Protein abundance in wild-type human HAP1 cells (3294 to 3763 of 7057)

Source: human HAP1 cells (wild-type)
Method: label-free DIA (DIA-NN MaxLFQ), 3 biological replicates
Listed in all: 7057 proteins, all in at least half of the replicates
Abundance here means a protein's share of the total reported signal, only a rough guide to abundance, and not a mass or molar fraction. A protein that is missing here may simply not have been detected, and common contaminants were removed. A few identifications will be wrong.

rank	gene	protein name	amount (ppm)
3294	EHMT1	Histone-lysine N-methyltransferase EHMT1	31
3295	PDP2	[Pyruvate dehydrogenase [acetyl-transferring]]-phosphatase 2, mitochondrial	31
3296	CCNB2	G2/mitotic-specific cyclin-B2	31
3297	ORMDL3	ORM1-like protein 3	31
3298	TM9SF1	Transmembrane 9 superfamily member 1	31
3299	HMGCL	Hydroxymethylglutaryl-CoA lyase, mitochondrial	31
3300	PUM1	Pumilio homolog 1	31
3301	ITSN2	Intersectin-2	30
3302	NIF3L1	NIF3-like protein 1	30
3303	C2CD5	C2 domain-containing protein 5	30
3304	AKAP8	A-kinase anchor protein 8	30
3305	MAPK3	Mitogen-activated protein kinase 3	30
3306	PIP4P1	Type 1 phosphatidylinositol 4,5-bisphosphate 4-phosphatase	30
3307	SPRYD4	SPRY domain-containing protein 4	30
3308	PPIL2	RING-type E3 ubiquitin-protein ligase PPIL2	30
3309	MTG1	Mitochondrial ribosome-associated GTPase 1	30
3310	SNF8	Vacuolar-sorting protein SNF8	30
3311	RAI1	Retinoic acid-induced protein 1	30
3312	PHF23	PHD finger protein 23	30
3313	ACAD8	Isobutyryl-CoA dehydrogenase, mitochondrial	30
3314	WARS2	Tryptophan--tRNA ligase, mitochondrial	30
3315	NBN	Nibrin	30
3316	UFSP2	Ufm1-specific protease 2	30
3317	MTFR1	Mitochondrial fission regulator 1	30
3318	LETMD1	LETM1 domain-containing protein 1	30
3319	ARK2N	Protein ARK2N	30
3320	FHL1	Four and a half LIM domains protein 1	30
3321	ZCCHC3	Zinc finger CCHC domain-containing protein 3	30
3322	LTN1	E3 ubiquitin-protein ligase listerin	30
3323	GPATCH11	G patch domain-containing protein 11	30
3324	PDS5B	Sister chromatid cohesion protein PDS5 homolog B	30
3325	PSMG1	Proteasome assembly chaperone 1	30
3326	NIT2	Omega-amidase NIT2	30
3327	DCPS	m7GpppX diphosphatase	30
3328	ANKRD50	Ankyrin repeat domain-containing protein 50	30
3329	ALAS1	5-aminolevulinate synthase, non-specific, mitochondrial	30
3330	CUL1	Cullin-1	30
3331	REEP6	Receptor expression-enhancing protein 6	30
3332	PKMYT1	Membrane-associated tyrosine- and threonine-specific cdc2-inhibitory kinase	30
3333	ZNF428	Zinc finger protein 428	30
3334	PTCD1	Pentatricopeptide repeat-containing protein 1, mitochondrial	30
3335	SCAF1	Splicing factor, arginine/serine-rich 19	30
3336	SCAF8	SR-related and CTD-associated factor 8	30
3337	MTARC1	Mitochondrial amidoxime-reducing component 1	30
3338	ARFGAP2	ADP-ribosylation factor GTPase-activating protein 2	30
3339	BRD8	Bromodomain-containing protein 8	30
3340	INPPL1	Phosphatidylinositol 3,4,5-trisphosphate 5-phosphatase 2	30
3341	UBE2Q1	Ubiquitin-conjugating enzyme E2 Q1	30
3342	VPS4B	Vacuolar protein sorting-associated protein 4B	30
3343	CGN	Cingulin	30
3344	PTDSS2	Phosphatidylserine synthase 2	30
3345	RBM7	RNA-binding protein 7	30
3346	LSM8	U6 snRNA-associated Sm-like protein LSm8	30
3347	VPS39	Vam6/Vps39-like protein	30
3348	FAHD1	Oxaloacetate tautomerase FAHD1, mitochondrial	30
3349	UTRN	Utrophin	30
3350	CCDC6	Coiled-coil domain-containing protein 6	30
3351	DPP7	Dipeptidyl peptidase 2	30
3352	NGLY1	Peptide-N(4)-(N-acetyl-beta-glucosaminyl)asparagine amidase	30
3353	MED1	Mediator of RNA polymerase II transcription subunit 1	30
3354	ACY1	Aminoacylase-1	30
3355	LYRM4	LYR motif-containing protein 4	30
3356	OGA	Protein O-GlcNAcase	30
3357	ACTR10	Actin-related protein 10	30
3358	CDC23	Cell division cycle protein 23 homolog	30
3359	NELFB	Negative elongation factor B	30
3360	CACNA2D2	Voltage-dependent calcium channel subunit alpha-2/delta-2	30
3361	NOA1	Nitric oxide-associated protein 1	30
3362	IL17RA	Interleukin-17 receptor A	30
3363	BCAT2	Branched-chain-amino-acid aminotransferase, mitochondrial	30
3364	CRABP1	Cellular retinoic acid-binding protein 1	30
3365	OCRL	Inositol polyphosphate 5-phosphatase OCRL	30
3366	YTHDF1	YTH domain-containing family protein 1	30
3367	COPS7A	COP9 signalosome complex subunit 7a	30
3368	PPP2R5E	Serine/threonine-protein phosphatase 2A 56 kDa regulatory subunit epsilon isoform	30
3369	PISD	Phosphatidylserine decarboxylase proenzyme, mitochondrial	30
3370	STAU2	Double-stranded RNA-binding protein Staufen homolog 2	30
3371	GMPPA	Mannose-1-phosphate guanylyltransferase regulatory subunit alpha	30
3372	KIF14	Kinesin-like protein KIF14	30
3373	ORC4	Origin recognition complex subunit 4	30
3374	CSNK1E	Casein kinase I isoform epsilon	30
3375	ZCCHC9	Zinc finger CCHC domain-containing protein 9	30
3376	THUMPD3	tRNA (guanine(6)-N(2))-methyltransferase THUMP3	30
3377	PRRC2A	Protein PRRC2A	30
3378	FUCA2	Plasma alpha-L-fucosidase	30
3379	NAA10	N-alpha-acetyltransferase 10	30
3380	NUDT4	Diphosphoinositol polyphosphate phosphohydrolase 2	30
3381	ARHGEF1	Rho guanine nucleotide exchange factor 1	29
3382	DBR1	Lariat debranching enzyme	29
3383	ALG1	Chitobiosyldiphosphodolichol beta-mannosyltransferase	29
3384	RBM45	RNA-binding protein 45	29
3385	SNIP1	Smad nuclear-interacting protein 1	29
3386	MAP1LC3B2/MAP1LC3B	Microtubule-associated protein 1 light chain 3 beta 2	29
3387	HACL1	2-hydroxyacyl-CoA lyase 1	29
3388	CHST7	Carbohydrate sulfotransferase 7	29
3389	TMEM209	Transmembrane protein 209	29
3390	CARM1	Histone-arginine methyltransferase CARM1	29
3391	NELFE	Negative elongation factor E	29
3392	BCORL1	BCL-6 corepressor-like protein 1	29
3393	ENOPH1	Enolase-phosphatase E1	29
3394	RPTOR	Regulatory-associated protein of mTOR	29
3395	MYO10	Unconventional myosin-X	29
3396	PRKRA	Interferon-inducible double-stranded RNA-dependent protein kinase activator A	29
3397	ZBTB10	Zinc finger and BTB domain-containing protein 10	29
3398	MRPL55	Large ribosomal subunit protein mL55	29
3399	TRMT6	tRNA (adenine(58)-N(1))-methyltransferase non-catalytic subunit TRM6	29
3400	VHL	von Hippel-Lindau disease tumor suppressor	29
3401	SELENON	Selenoprotein N	29
3402	ABHD16A	Phosphatidylserine lipase ABHD16A	29
3403	NUP58	Nucleoporin p58/p45	29
3404	TIMM29	Mitochondrial import inner membrane translocase subunit Tim29	29
3405	TMF1	TATA element modulatory factor	29
3406	PPFIA1	Liprin-alpha-1	29
3407	TSPAN13	Tetraspanin-13	29
3408	STRN3	Striatin-3	29
3409	PIR	Pirin	29
3410	DOHH	Deoxyhypusine hydroxylase	29
3411	GTPBP3	5-taurinomethyluridine-[tRNA] synthase subunit GTPB3, mitochondrial	29
3412	USP48	Ubiquitin carboxyl-terminal hydrolase 48	29
3413	MT-ND4	NADH-ubiquinone oxidoreductase chain 4	29
3414	RNASEH2C	Ribonuclease H2 subunit C	29
3415	HIP1	Huntingtin-interacting protein 1	29
3416	CXXC1	CXXC-type zinc finger protein 1	29
3417	KLHL9/KLHL13	Kelch-like protein 9	29
3418	GABPA	GA-binding protein alpha chain	29
3419	MME	Neprilysin	29
3420	RB1	Retinoblastoma-associated protein	29
3421	NUDT10/NUDT11/NUDT4	Diphosphoinositol polyphosphate phosphohydrolase 3-alpha	29
3422	C11orf54	Ester hydrolase C11orf54	29
3423	SNX6	Sorting nexin-6	29
3424	DDX28	Probable ATP-dependent RNA helicase DDX28	29
3425	PLA2G4A	Cytosolic phospholipase A2	29
3426	RING1	E3 ubiquitin-protein ligase RING1	29
3427	JADE1	Protein Jade-1	29
3428	BLM	RecQ-like DNA helicase BLM	29
3429	DCUN1D5	DCN1-like protein 5	29
3430	RARS2	Probable arginine--tRNA ligase, mitochondrial	29
3431	BAIAP2L1	BAR/IMD domain-containing adapter protein 2-like 1	29
3432	PIGG	GPI ethanolamine phosphate transferase 2, catalytic subunit	29
3433	RAB4A	Ras-related protein Rab-4A	29
3434	MED15	Mediator of RNA polymerase II transcription subunit 15	29
3435	DAPK3	Death-associated protein kinase 3	29
3436	DAAM1	Disheveled-associated activator of morphogenesis 1	29
3437	NEMP1	Nuclear envelope integral membrane protein 1	29
3438	RAMAC	RNA guanine-N7 methyltransferase activating subunit	29
3439	BPHL	Serine hydrolase BPHL	28
3440	SNX12	Sorting nexin-12	28
3441	CCDC50	Coiled-coil domain-containing protein 50	28
3442	OCLN	Occludin	28
3443	ZNF444	Zinc finger protein 444	28
3444	CLASP2	CLIP-associating protein 2	28
3445	USP24	Ubiquitin carboxyl-terminal hydrolase 24	28
3446	SAMHD1	Deoxynucleoside triphosphate triphosphohydrolase SAMHD1	28
3447	CMBL	Carboxymethylenebutenolidase homolog	28
3448	RRP36	Ribosomal RNA processing protein 36 homolog	28
3449	ZNRD2	Protein ZNRD2	28
3450	OMA1	Metalloendopeptidase OMA1, mitochondrial	28
3451	PCYOX1L	Prenylcysteine oxidase 1-like	28
3452	CBLL1	E3 ubiquitin-protein ligase Hakai	28
3453	KDM5C	Lysine-specific demethylase 5C	28
3454	SNX33	Sorting nexin-33	28
3455	WASHC5	WASH complex subunit 5	28
3456	SEMA4D	Semaphorin-4D	28
3457	SLMAP	Sarcolemmal membrane-associated protein	28
3458	SBDS	Ribosome maturation protein SBDS	28
3459	MLLT11	Protein AF1q	28
3460	TPBG	Trophoblast glycoprotein	28
3461	CTH	Cystathionine gamma-lyase	28
3462	ASPH	Aspartyl/asparaginyl beta-hydroxylase	28
3463	RCE1	CAAX prenyl protease 2	28
3464	SLC16A10	Monocarboxylate transporter 10	28
3465	BIRC6	Dual E2 ubiquitin-conjugating enzyme/E3 ubiquitin-protein ligase BIRC6	28
3466	GOLM1	Golgi membrane protein 1	28
3467	CRELD2	Protein disulfide isomerase CRELD2	28
3468	RAB31	Ras-related protein Rab-31	28
3469	PI4K2A	Phosphatidylinositol 4-kinase type 2-alpha	28
3470	PRPSAP1	Phosphoribosyl pyrophosphate synthase-associated protein 1	28
3471	LUZP1	Leucine zipper protein 1	28
3472	SUDS3	Sin3 histone deacetylase corepressor complex component SDS3	28
3473	PPIL4	Peptidyl-prolyl cis-trans isomerase-like 4	28
3474	CFDP1	Craniofacial development protein 1	28
3475	ITPR3	Inositol 1,4,5-trisphosphate-gated calcium channel ITPR3	28
3476	DPF1	Zinc finger protein neuro-d4	28
3477	IPO8	Importin-8	28
3478	SYPL1	Synaptophysin-like protein 1	28
3479	PEX3	Peroxisomal biogenesis factor 3	28
3480	PITPNB	Phosphatidylinositol transfer protein beta isoform	28
3481	PLEKHA5	Pleckstrin homology domain-containing family A member 5	28
3482	NSUN5	28S rRNA (cytosine-C(5))-methyltransferase	28
3483	CYFIP2	Cytoplasmic FMR1-interacting protein 2	28
3484	PYCR3	Pyrroline-5-carboxylate reductase 3	28
3485	KPNA1	Importin subunit alpha-5	28
3486	SLC5A3	Sodium/myo-inositol cotransporter	28
3487	MAP2K1	Dual specificity mitogen-activated protein kinase kinase 1	28
3488	EXOC2	Exocyst complex component 2	28
3489	CDC42EP1	Cdc42 effector protein 1	28
3490	BCOR	BCL-6 corepressor	28
3491	BAG3	BAG family molecular chaperone regulator 3	28
3492	TXNDC15	Thioredoxin domain-containing protein 15	28
3493	CENPB	Major centromere autoantigen B	28
3494	PTK2	Focal adhesion kinase 1	28
3495	MT2A/MT1E	Metallothionein-2	28
3496	CBL	E3 ubiquitin-protein ligase CBL	28
3497	RTF1	RNA polymerase-associated protein RTF1 homolog	28
3498	AP1S2	AP-1 complex subunit sigma-2	28
3499	LDLR	Low-density lipoprotein receptor	28
3500	CD47	Leukocyte surface antigen CD47	28
3501	SLC38A2	Sodium-coupled neutral amino acid symporter 2	28
3502	RAB27A	Ras-related protein Rab-27A	28
3503	TXLNG	Gamma-taxilin	28
3504	COA3	Cytochrome c oxidase assembly factor 3 homolog, mitochondrial	28
3505	PIK3C3	Phosphatidylinositol 3-kinase catalytic subunit type 3	28
3506	UBR5	E3 ubiquitin-protein ligase UBR5	28
3507	RBM23	Probable RNA-binding protein 23	27
3508	BARD1	BRCA1-associated RING domain protein 1	27
3509	INTS9	Integrator complex subunit 9	27
3510	REPS1	RalBP1-associated Eps domain-containing protein 1	27
3511	TUBB4A	Tubulin beta-4A chain	27
3512	SLC4A2	Anion exchange protein 2	27
3513	RNGTT	mRNA-capping enzyme	27
3514	INTS7	Integrator complex subunit 7	27
3515	CHMP1A	Charged multivesicular body protein 1a	27
3516	TAF2	Transcription initiation factor TFIID subunit 2	27
3517	ZDHHC17	Palmitoyltransferase ZDHHC17	27
3518	PDRG1	p53 and DNA damage-regulated protein 1	27
3519	CD99	CD99 antigen	27
3520	IRF2BPL	Probable E3 ubiquitin-protein ligase IRF2BPL	27
3521	LIMD2	LIM domain-containing protein 2	27
3522	SETD3	Actin-histidine N-methyltransferase	27
3523	YJU2	Splicing factor YJU2	27
3524	DNAJC17	DnaJ homolog subfamily C member 17	27
3525	FARS2	Phenylalanine--tRNA ligase, mitochondrial	27
3526	GNL1	Guanine nucleotide-binding protein-like 1	27
3527	PALS1	Protein PALS1	27
3528	TGS1	Trimethylguanosine synthase	27
3529	RTCA	RNA 3'-terminal phosphate cyclase	27
3530	SAAL1	Protein SAAL1	27
3531	TMED1	Transmembrane emp24 domain-containing protein 1	27
3532	GPX4	Phospholipid hydroperoxide glutathione peroxidase GPX4	27
3533	MED26	Mediator of RNA polymerase II transcription subunit 26	27
3534	TTC5	Tetratricopeptide repeat protein 5	27
3535	FKBP5	Peptidyl-prolyl cis-trans isomerase FKBP5	27
3536	MAN1B1	Endoplasmic reticulum mannosyl-oligosaccharide 1,2-alpha-mannosidase	27
3537	BUB1B	Mitotic checkpoint serine/threonine-protein kinase BUB1 beta	27
3538	ARHGAP1	Rho GTPase-activating protein 1	27
3539	GDE1	Glycerophosphodiester phosphodiesterase 1	27
3540	GPN1	GPN-loop GTPase 1	27
3541	STEAP3	Metalloreductase STEAP3	27
3542	OVCA2	Esterase OVCA2	27
3543	PFKL	ATP-dependent 6-phosphofructokinase, liver type	27
3544	HMGN2	Non-histone chromosomal protein HMG-17	27
3545	SCAF11	Protein SCAF11	27
3546	CHST14	Carbohydrate sulfotransferase 14	27
3547	PIH1D1	PIH1 domain-containing protein 1	27
3548	POLR3K	DNA-directed RNA polymerase III subunit RPC10	27
3549	LRP6	Low-density lipoprotein receptor-related protein 6	27
3550	ROCK1	Rho-associated protein kinase 1	27
3551	PIK3R4	Phosphoinositide 3-kinase regulatory subunit 4	27
3552	SMN1	Survival motor neuron protein	27
3553	TXLNA	Alpha-taxilin	27
3554	DFFA	DNA fragmentation factor subunit alpha	27
3555	VPS28	Vacuolar protein sorting-associated protein 28 homolog	27
3556	INTS14	Integrator complex subunit 14	27
3557	SPRYD7	SPRY domain-containing protein 7	27
3558	DNAJB6	DnaJ homolog subfamily B member 6	27
3559	TMEM41B	Transmembrane protein 41B	27
3560	FAM91A1	Protein FAM91A1	27
3561	TCF12	Transcription factor 12	27
3562	PDXP	Chronophin	27
3563	LRRC8E	Volume-regulated anion channel subunit LRRC8E	27
3564	RPS27L	Ribosomal protein eS27-like	27
3565	RUFY1	RUN and FYVE domain-containing protein 1	27
3566	MRPS18C	Small ribosomal subunit protein bS18m	27
3567	AKAP17A	A-kinase anchor protein 17A	27
3568	TAF9B	Transcription initiation factor TFIID subunit 9B	27
3569	IRF2	Interferon regulatory factor 2	27
3570	RBPMS	RNA-binding protein with multiple splicing	27
3571	CDC45	Cell division control protein 45 homolog	27
3572	EXOC7	Exocyst complex component 7	27
3573	PIK3C2A	Phosphatidylinositol 4-phosphate 3-kinase C2 domain-containing subunit alpha	27
3574	MSI2	RNA-binding protein Musashi homolog 2	27
3575	PUM2	Pumilio homolog 2	26
3576	AGFG1	Arf-GAP domain and FG repeat-containing protein 1	26
3577	DGUOK	Deoxyguanosine kinase, mitochondrial	26
3578	POLR3D	DNA-directed RNA polymerase III subunit RPC4	26
3579	LIX1L	LIX1-like protein	26
3580	SKA3	Spindle and kinetochore-associated protein 3	26
3581	PTPN13	Tyrosine-protein phosphatase non-receptor type 13	26
3582	ROCK2	Rho-associated protein kinase 2	26
3583	BORCS5	BLOC-1-related complex subunit 5	26
3584	PHF2	Lysine-specific demethylase PHF2	26
3585	CDK6	Cyclin-dependent kinase 6	26
3586	MKLN1	Muskelin	26
3587	NFKB1	Nuclear factor NF-kappa-B p105 subunit	26
3588	CA5B	Carbonic anhydrase 5B, mitochondrial	26
3589	PPP3CB/PPP3CC/PPP3CA	Serine/threonine-protein phosphatase 2B catalytic subunit beta isoform	26
3590	ZC3H7B	Zinc finger CCCH domain-containing protein 7B	26
3591	BCKDK	Branched-chain alpha-ketoacid dehydrogenase kinase	26
3592	BCHE	Cholinesterase	26
3593	ANKLE2	Ankyrin repeat and LEM domain-containing protein 2	26
3594	CSTF2T	Cleavage stimulation factor subunit 2 tau variant	26
3595	EDRF1	Erythroid differentiation-related factor 1	26
3596	TOR3A	Torsin-3A	26
3597	CASC3	Protein CASC3	26
3598	KGD4	Alpha-ketoglutarate dehydrogenase component 4	26
3599	TMA16	Translation machinery-associated protein 16	26
3600	NEK9	Serine/threonine-protein kinase Nek9	26
3601	GUSB	Beta-glucuronidase	26
3602	DCTD	Deoxycytidylate deaminase	26
3603	STIM1	Stromal interaction molecule 1	26
3604	INO80E	INO80 complex subunit E	26
3605	RNF114	E3 ubiquitin-protein ligase RNF114	26
3606	KLRG2	Killer cell lectin-like receptor subfamily G member 2	26
3607	DERA	Deoxyribose-phosphate aldolase	26
3608	ACOT8	Acyl-coenzyme A thioesterase 8	26
3609	STARD3NL	STARD3 N-terminal-like protein	26
3610	STAMBP	STAM-binding protein	26
3611	FIBP	Acidic fibroblast growth factor intracellular-binding protein	26
3612	SPC24	Kinetochore protein Spc24	26
3613	GOLGA3	Golgin subfamily A member 3	26
3614	PRKAA2	5'-AMP-activated protein kinase catalytic subunit alpha-2	26
3615	EPB41L1	Band 4.1-like protein 1	26
3616	PARP2	Poly [ADP-ribose] polymerase 2	26
3617	ENSA	Alpha-endosulfine	26
3618	ERGIC3	Endoplasmic reticulum-Golgi intermediate compartment protein 3	26
3619	PDPR	Pyruvate dehydrogenase phosphatase regulatory subunit, mitochondrial	26
3620	TES	Testin	26
3621	PLEKHF2	Pleckstrin homology domain-containing family F member 2	26
3622	REEP4	Receptor expression-enhancing protein 4	26
3623	VARS2	Valine--tRNA ligase, mitochondrial	26
3624	MANBA	Beta-mannosidase	26
3625	ACTR5	Actin-related protein 5	26
3626	GAK	Cyclin-G-associated kinase	26
3627	RELCH	RAB11-binding protein RELCH	26
3628	PON2	Serum paraoxonase/arylesterase 2	26
3629	PPM1B	Protein phosphatase 1B	26
3630	SKIC2	Superkiller complex protein 2	26
3631	CST3	Cystatin-C	26
3632	TMED5	Transmembrane emp24 domain-containing protein 5	26
3633	TMEM147	BOS complex subunit TMEM147	26
3634	COL18A1	Collagen alpha-1(XVIII) chain	26
3635	MTA3	Metastasis-associated protein MTA3	26
3636	CEP85	Centrosomal protein of 85 kDa	26
3637	GPHN	Gephyrin	26
3638	COG2	Conserved oligomeric Golgi complex subunit 2	26
3639	MRPS24	Small ribosomal subunit protein uS3m	26
3640	YTHDF3	YTH domain-containing family protein 3	26
3641	FDX1	Adrenodoxin, mitochondrial	26
3642	UBE3A	Ubiquitin-protein ligase E3A	26
3643	SUN2	SUN domain-containing protein 2	26
3644	SNAPIN	SNARE-associated protein Snapin	26
3645	RRAS	Ras-related protein R-Ras	26
3646	DPP3	Dipeptidyl peptidase 3	26
3647	MDK	Midkine	26
3648	CWF19L1	CWF19-like protein 1	26
3649	DCLK1	Serine/threonine-protein kinase DCLK1	26
3650	SMC6	Structural maintenance of chromosomes protein 6	26
3651	CIAO2B	Cytosolic iron-sulfur assembly component 2B	26
3652	ABHD17B	Alpha/beta hydrolase domain-containing protein 17B	26
3653	SHPK	Sedoheptulokinase	26
3654	TMLHE	Trimethyllysine dioxygenase, mitochondrial	26
3655	VPS25	Vacuolar protein-sorting-associated protein 25	26
3656	CSNK1G2/CSNK1G1/CSNK1G3	Casein kinase I isoform gamma-2	26
3657	CHKA	Choline kinase alpha	26
3658	SCPEP1	Retinoid-inducible serine carboxypeptidase	26
3659	NUDCD3	NudC domain-containing protein 3	26
3660	EPHA4	Ephrin type-A receptor 4	26
3661	KLC4	Kinesin light chain 4	26
3662	RNF149	E3 ubiquitin-protein ligase RNF149	26
3663	NUDCD2	NudC domain-containing protein 2	26
3664	CMTR1	Cap-specific mRNA (nucleoside-2'-O-)-methyltransferase 1	26
3665	PKP4	Plakophilin-4	26
3666	TXNRD2	Thioredoxin reductase 2, mitochondrial	26
3667	CNOT6L/CNOT6	CCR4-NOT transcription complex subunit 6-like	26
3668	SBNO1	Protein strawberry notch homolog 1	26
3669	L3HYPDH	Trans-3-hydroxy-L-proline dehydratase	26
3670	COPG2	Coatomer subunit gamma-2	26
3671	MPHOSPH6	M-phase phosphoprotein 6	26
3672	STX5	Syntaxin-5	26
3673	AAMP	Angio-associated migratory cell protein	26
3674	GALNT1	Polypeptide N-acetylgalactosaminyltransferase 1	26
3675	GMPPB	Mannose-1-phosphate guanylyltransferase catalytic subunit beta	25
3676	MAOA	Amine oxidase [flavin-containing] A	25
3677	SPTY2D1	Protein SPT2 homolog	25
3678	CREB1	Cyclic AMP-responsive element-binding protein 1	25
3679	QPRT	Nicotinate-nucleotide pyrophosphorylase [carboxylating]	25
3680	UNC93B1	Protein unc-93 homolog B1	25
3681	FANCD2	Fanconi anemia group D2 protein	25
3682	EXOC5	Exocyst complex component 5	25
3683	HNRNPLL	Heterogeneous nuclear ribonucleoprotein L-like	25
3684	ABCF3	ATP-binding cassette sub-family F member 3	25
3685	LRCH2	Leucine-rich repeat and calponin homology domain-containing protein 2	25
3686	USP8	Ubiquitin carboxyl-terminal hydrolase 8	25
3687	CNOT2	CCR4-NOT transcription complex subunit 2	25
3688	VAC14	Protein VAC14 homolog	25
3689	USP11	Ubiquitin carboxyl-terminal hydrolase 11	25
3690	TOPBP1	DNA topoisomerase 2-binding protein 1	25
3691	DNAJB14	DnaJ homolog subfamily B member 14	25
3692	PTGR1	Prostaglandin reductase 1	25
3693	EXOC4	Exocyst complex component 4	25
3694	SUN1	SUN domain-containing protein 1	25
3695	CASP3	Caspase-3	25
3696	SUPT3H	Transcription initiation protein SPT3 homolog	25
3697	CUTC	Copper homeostasis protein cutC homolog	25
3698	STAG1	Cohesin subunit SA-1	25
3699	CENPC	Centromere protein C	25
3700	DHRS7B	Dehydrogenase/reductase SDR family member 7B	25
3701	LYPLAL1	Lysophospholipase-like protein 1	25
3702	MRPL35	Large ribosomal subunit protein bL35m	25
3703	DGLUCY	D-glutamate cyclase, mitochondrial	25
3704	YKT6	Synaptobrevin homolog YKT6	25
3705	PRRC1	Protein PRRC1	25
3706	RSBN1	Lysine-specific demethylase 9	25
3707	TMEM160	Transmembrane protein 160	25
3708	RAB6B	Ras-related protein Rab-6B	25
3709	FBXO28	F-box only protein 28	25
3710	UBLCP1	Ubiquitin-like domain-containing CTD phosphatase 1	25
3711	TCF20	Transcription factor 20	25
3712	DUS3L	tRNA-dihydrouridine(47) synthase [NAD(P)(+)]-like	25
3713	RAP1GDS1	Rap1 GTPase-GDP dissociation stimulator 1	25
3714	CCN1	CCN family member 1	25
3715	PURA	Transcriptional activator protein Pur-alpha	25
3716	IST1	IST1 homolog	25
3717	CHPF	Chondroitin sulfate synthase 2	25
3718	SPAG9	C-Jun-amino-terminal kinase-interacting protein 4	25
3719	TIGAR	Fructose-2,6-bisphosphatase TIGAR	25
3720	COMTD1	Catechol O-methyltransferase domain-containing protein 1	25
3721	SLFN13/SLFN11	Schlafen family member 13	25
3722	TOM1L1	TOM1-like protein 1	25
3723	FAM177A1	Protein FAM177A1	25
3724	DUSP3	Dual specificity protein phosphatase 3	25
3725	PRR3	Proline-rich protein 3	25
3726	LYRM2	LYR motif-containing protein 2	25
3727	COL6A1	Collagen alpha-1(VI) chain	25
3728	HINT3	Adenosine 5'-monophosphoramidase HINT3	25
3729	ANKZF1	tRNA endonuclease ANKZF1	25
3730	TRIP6	Thyroid receptor-interacting protein 6	25
3731	TAF4	Transcription initiation factor TFIID subunit 4	25
3732	VAMP7	Vesicle-associated membrane protein 7	25
3733	OTX2	Homeobox protein OTX2	25
3734	PELO	Protein pelota homolog	25
3735	CMAS	N-acylneuraminate cytidylyltransferase	25
3736	RAB39A	Ras-related protein Rab-39A	25
3737	CLP1	Polyribonucleotide 5'-hydroxyl-kinase Clp1	25
3738	UBE3C	Ubiquitin-protein ligase E3C	25
3739	SPEN	Msx2-interacting protein	25
3740	ADK	Adenosine kinase	25
3741	PLEKHG1	Pleckstrin homology domain-containing family G member 1	25
3742	PM20D2	Xaa-Arg dipeptidase	25
3743	RAD51C	DNA repair protein RAD51 homolog 3	25
3744	ARFGAP3	ADP-ribosylation factor GTPase-activating protein 3	25
3745	CNOT9	CCR4-NOT transcription complex subunit 9	25
3746	USF2	Upstream stimulatory factor 2	25
3747	PLA2G15	Lysosomal phospholipase A and acyltransferase	25
3748	H1-6	Histone H1t	25
3749	NAF1	H/ACA ribonucleoprotein complex non-core subunit NAF1	25
3750	DNAAF10	Dynein axonemal assembly factor 10	25
3751	DCTN5	Dynactin subunit 5	25
3752	TRMT5	tRNA (guanine(37)-N(1))-methyltransferase	25
3753	ERMP1	Endoplasmic reticulum metallopeptidase 1	25
3754	EPS15	Epidermal growth factor receptor substrate 15	25
3755	HAUS6	HAUS augmin-like complex subunit 6	25
3756	ORC6	Origin recognition complex subunit 6	25
3757	ERCC3	General transcription and DNA repair factor IIH helicase/translocase subunit XPB	25
3758	CUL4B	Cullin-4B	25
3759	GRK6	G protein-coupled receptor kinase 6	25
3760	OARD1	ADP-ribose glycohydrolase OARD1	25
3761	COQ8A	Atypical kinase COQ8A, mitochondrial	25
3762	AFG2B	ATPase family gene 2 protein homolog B	25
3763	GLB1L2	Beta-galactosidase-1-like protein 2	25